== Cofactor and vitamin changes in Prochlorococcus marinus MED4 cultures 48 hours after high-dose P-SSP7 phage infection ==

Non-axenic Prochlorococcus MED4 cultures were inoculated with the T7-like lytic cyanophage P-SSP7 at about 0.7 viruses per host cell, or kept virus-free, and sampled on filters at 48 hours. By then, lysis has released progeny phage and removed many host cells, while uninfected cultures keep growing.

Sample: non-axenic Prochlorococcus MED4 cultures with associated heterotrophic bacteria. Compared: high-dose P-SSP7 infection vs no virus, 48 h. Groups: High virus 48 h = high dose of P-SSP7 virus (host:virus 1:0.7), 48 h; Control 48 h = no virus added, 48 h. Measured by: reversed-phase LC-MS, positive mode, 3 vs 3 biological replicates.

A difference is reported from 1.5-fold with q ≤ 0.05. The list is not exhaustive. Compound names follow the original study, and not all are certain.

Of 13 compounds tested, 1 was higher and 6 lower in “High virus 48 h” than in “Control 48 h”.

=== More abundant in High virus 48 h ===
Pantothenic acid: 4.7-fold, 3/3 agree, q=0.04.

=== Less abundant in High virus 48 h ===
Desthiobiotin: 130-fold, 2/2 agree, q=0.003; S-Adenosylhomocysteine: 15-fold, 3/3 agree, q=0.003; S-Adenosylmethionine: 8.7-fold, 3/3 agree, q=0.006; Pyridoxine: 7.5-fold, 3/3 agree, q=0.003; Tryptophan: 1.9-fold, 3/3 agree, q=0.008.

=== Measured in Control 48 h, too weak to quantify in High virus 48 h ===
Agmatine: 3/3 replicates.

The biotin precursor desthiobiotin falls by over 100-fold, and agmatine was not detected in infected cultures. S-adenosylmethionine, S-adenosylhomocysteine and pyridoxine are all several-fold lower. Because amounts are per volume of culture, loss of host biomass through lysis contributes to these decreases.